OSCP1 (Organic solute carrier partner 1), Sus scrofa

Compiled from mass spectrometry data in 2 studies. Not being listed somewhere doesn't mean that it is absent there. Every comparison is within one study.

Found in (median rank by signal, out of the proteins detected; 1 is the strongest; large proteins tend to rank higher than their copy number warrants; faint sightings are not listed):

caudate nucleus [no. 2600 of 5100 (1 study)]
pituitary gland [no. 3000 of 6400 (1 study)]
cerebral cortex [no. 2900 of 4600 (1 study)]